BTB/POZ domain-containing protein 16 (BTBD16), Homo sapiens

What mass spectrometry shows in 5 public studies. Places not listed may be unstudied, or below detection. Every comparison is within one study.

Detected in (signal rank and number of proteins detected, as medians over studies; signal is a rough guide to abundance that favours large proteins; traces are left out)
• sperm	rank 1600 of 5000 (3 studies, 1400 to 2500)

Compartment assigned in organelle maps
• nucleus	NCI-H1975 cells, NCI-H2009 cells

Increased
• ancestral SARS-CoV-2 (7 days) vs UV-inactivated ancestral virus — human Calu-3 lung adenocarcinoma cells — 1.4× (n=3)